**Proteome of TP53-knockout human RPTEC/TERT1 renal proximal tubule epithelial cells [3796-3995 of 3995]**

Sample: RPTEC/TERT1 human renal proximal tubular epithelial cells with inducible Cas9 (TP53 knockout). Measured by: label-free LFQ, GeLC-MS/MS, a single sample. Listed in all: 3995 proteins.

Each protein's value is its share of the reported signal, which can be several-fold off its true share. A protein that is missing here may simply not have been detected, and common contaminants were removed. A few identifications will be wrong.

| rank | gene | amount (ppm) |
| --- | --- | --- |
| 3796 | CWC25 | 3.8 |
| 3797 | TEX30 | 3.8 |
| 3798 | UPF3B | 3.8 |
| 3799 | GGA3 | 3.8 |
| 3800 | ATXN3 | 3.8 |
| 3801 | CDK12 | 3.8 |
| 3802 | INTS6/INTS6L | 3.7 |
| 3803 | GNPAT | 3.7 |
| 3804 | ABCC3 | 3.7 |
| 3805 | SYNM | 3.7 |
| 3806 | MAP2K7 | 3.7 |
| 3807 | UTP3 | 3.7 |
| 3808 | KRI1 | 3.7 |
| 3809 | PTPN2 | 3.7 |
| 3810 | POLR2M | 3.7 |
| 3811 | TOR1B | 3.7 |
| 3812 | PSEN1 | 3.7 |
| 3813 | RASSF7 | 3.6 |
| 3814 | TAF7 | 3.6 |
| 3815 | FRMD4A | 3.6 |
| 3816 | MECP2 | 3.6 |
| 3817 | HEATR5B | 3.6 |
| 3818 | VKORC1L1 | 3.6 |
| 3819 | TUBGCP6 | 3.6 |
| 3820 | MOXD1 | 3.6 |
| 3821 | HPS6 | 3.6 |
| 3822 | POU2F1/POU2F3/POU2F2 | 3.6 |
| 3823 | SPNS1 | 3.6 |
| 3824 | SLX9 | 3.5 |
| 3825 | USP11 | 3.5 |
| 3826 | HJURP | 3.5 |
| 3827 | YIPF3 | 3.5 |
| 3828 | RABEP2 | 3.5 |
| 3829 | PRCC | 3.5 |
| 3830 | TIMM21 | 3.5 |
| 3831 | NUDT16 | 3.5 |
| 3832 | AFG2B | 3.5 |
| 3833 | PIEZO1 | 3.5 |
| 3834 | CCNK | 3.5 |
| 3835 | SDC1 | 3.5 |
| 3836 | COG2/SARM1 | 3.4 |
| 3837 | MORC3 | 3.4 |
| 3838 | HOXA5/HOXC6/HOXC5/… | 3.4 |
| 3839 | VIRMA | 3.4 |
| 3840 | MED12/MED12L | 3.4 |
| 3841 | DCBLD1 | 3.4 |
| 3842 | METTL15 | 3.4 |
| 3843 | CDKN2B/CDKN2A | 3.4 |
| 3844 | VPS37B | 3.4 |
| 3845 | NSMCE3 | 3.3 |
| 3846 | PLEKHG3 | 3.3 |
| 3847 | DHODH | 3.3 |
| 3848 | RNF31 | 3.3 |
| 3849 | PPOX | 3.3 |
| 3850 | DMAP1 | 3.3 |
| 3851 | UBAP1 | 3.3 |
| 3852 | MED1 | 3.3 |
| 3853 | SPTA1 | 3.3 |
| 3854 | TSC2 | 3.2 |
| 3855 | DDX28 | 3.2 |
| 3856 | ISCA2 | 3.2 |
| 3857 | TRAF2 | 3.2 |
| 3858 | IER3IP1 | 3.2 |
| 3859 | ACSF3 | 3.2 |
| 3860 | RBBP5 | 3.2 |
| 3861 | DLG3 | 3.1 |
| 3862 | SIL1 | 3.1 |
| 3863 | TJAP1 | 3.1 |
| 3864 | PPP1R11 | 3.1 |
| 3865 | CNOT10 | 3.1 |
| 3866 | POLE4 | 3.1 |
| 3867 | TFB2M | 3.1 |
| 3868 | POM121/POM121C/POMZP3 | 3 |
| 3869 | KNOP1 | 3 |
| 3870 | HSF1 | 3 |
| 3871 | VAMP4 | 3 |
| 3872 | GCHFR | 3 |
| 3873 | SEC14L2 | 3 |
| 3874 | APP | 3 |
| 3875 | VPS26C | 3 |
| 3876 | UXT | 3 |
| 3877 | JCAD | 3 |
| 3878 | CPQ | 3 |
| 3879 | PDZD8 | 3 |
| 3880 | MYO19 | 2.9 |
| 3881 | TTYH3 | 2.9 |
| 3882 | IBA57 | 2.9 |
| 3883 | RALGAPB | 2.9 |
| 3884 | C1D | 2.9 |
| 3885 | UBR2 | 2.9 |
| 3886 | EHHADH | 2.9 |
| 3887 | KCNMA1 | 2.8 |
| 3888 | NLRX1 | 2.8 |
| 3889 | MICU1 | 2.8 |
| 3890 | MASTL/MAST3/MAST1 | 2.8 |
| 3891 | PKMYT1 | 2.8 |
| 3892 | MRPL35 | 2.8 |
| 3893 | ARIH1 | 2.8 |
| 3894 | LOX | 2.7 |
| 3895 | TRMT1L | 2.7 |
| 3896 | DIXDC1 | 2.7 |
| 3897 | CCDC90B | 2.7 |
| 3898 | HMGN4 | 2.7 |
| 3899 | ALKBH5 | 2.7 |
| 3900 | CDC42EP4 | 2.7 |
| 3901 | TMTC3 | 2.6 |
| 3902 | MB21D2 | 2.6 |
| 3903 | DLG5 | 2.6 |
| 3904 | NR3C1 | 2.6 |
| 3905 | TRMT5 | 2.6 |
| 3906 | HERC2 | 2.6 |
| 3907 | POLRMT | 2.6 |
| 3908 | HDAC4 | 2.6 |
| 3909 | BCKDHB | 2.6 |
| 3910 | LPCAT4 | 2.6 |
| 3911 | TRAPPC9 | 2.5 |
| 3912 | MED22 | 2.5 |
| 3913 | PSME4 | 2.5 |
| 3914 | ARHGAP21 | 2.5 |
| 3915 | ARHGAP10 | 2.5 |
| 3916 | RAB31 | 2.5 |
| 3917 | RHOT1 | 2.5 |
| 3918 | CNOT4 | 2.5 |
| 3919 | CCDC8 | 2.5 |
| 3920 | EYA3 | 2.4 |
| 3921 | SDHAF2 | 2.4 |
| 3922 | TAB2 | 2.4 |
| 3923 | TNIP1 | 2.4 |
| 3924 | POLR3A | 2.4 |
| 3925 | LRRC58 | 2.4 |
| 3926 | NRM | 2.4 |
| 3927 | CDCA2 | 2.3 |
| 3928 | DIMT1 | 2.3 |
| 3929 | VWA5A | 2.3 |
| 3930 | MTIF2 | 2.3 |
| 3931 | CHD2 | 2.3 |
| 3932 | APTX | 2.3 |
| 3933 | USP36 | 2.3 |
| 3934 | MCL1 | 2.3 |
| 3935 | MKLN1 | 2.3 |
| 3936 | ANKRD50 | 2.2 |
| 3937 | TRAPPC6B | 2.2 |
| 3938 | PARP14 | 2.2 |
| 3939 | CHST3 | 2.2 |
| 3940 | NHS | 2.2 |
| 3941 | ARHGAP11A | 2.2 |
| 3942 | AAMP | 2.2 |
| 3943 | NACC1/NACC2 | 2.1 |
| 3944 | SMAD5/SMAD1 | 2.1 |
| 3945 | B4GALT1 | 2.1 |
| 3946 | STEEP1 | 2 |
| 3947 | DCTN6 | 2 |
| 3948 | INTS2 | 2 |
| 3949 | SLC26A2 | 2 |
| 3950 | ACTR5 | 2 |
| 3951 | ZNF217 | 2 |
| 3952 | MEF2D/MEF2C | 2 |
| 3953 | VRK2 | 1.9 |
| 3954 | C2orf49 | 1.9 |
| 3955 | ARMC8 | 1.9 |
| 3956 | NSMCE4A | 1.9 |
| 3957 | MTMR2 | 1.9 |
| 3958 | ZNF346 | 1.8 |
| 3959 | HELZ2 | 1.8 |
| 3960 | SNAPC1 | 1.8 |
| 3961 | MGRN1/RNF157 | 1.7 |
| 3962 | CWF19L2 | 1.7 |
| 3963 | ZMIZ1 | 1.7 |
| 3964 | NFRKB | 1.7 |
| 3965 | CDC42EP2 | 1.6 |
| 3966 | STK25 | 1.6 |
| 3967 | ATAD3B | 1.6 |
| 3968 | ATP6V0A1 | 1.6 |
| 3969 | FNBP4 | 1.6 |
| 3970 | MANBA | 1.5 |
| 3971 | SLU7 | 1.5 |
| 3972 | RBFOX2/RBFOX1 | 1.5 |
| 3973 | DNAJC21 | 1.5 |
| 3974 | ZZEF1 | 1.5 |
| 3975 | MAP3K20 | 1.5 |
| 3976 | WEE1 | 1.5 |
| 3977 | HIF1A | 1.4 |
| 3978 | INTS10 | 1.3 |
| 3979 | CMIP | 1.3 |
| 3980 | TGFB1 | 1.3 |
| 3981 | PACSIN3 | 1.3 |
| 3982 | CIC | 1.2 |
| 3983 | RANBP10 | 1.2 |
| 3984 | L1CAM | 1.2 |
| 3985 | REPIN1 | 1.1 |
| 3986 | STX10 | 1.1 |
| 3987 | CHD3 | 1.1 |
| 3988 | FKBP14 | 1.1 |
| 3989 | REEP3 | 0.99 |
| 3990 | NCK2 | 0.96 |
| 3991 | NFIC | 0.94 |
| 3992 | NPEPL1 | 0.79 |
| 3993 | ANAPC2 | 0.79 |
| 3994 | ATP6AP2 | 0.77 |
| 3995 | MLLT10 | 0.66 |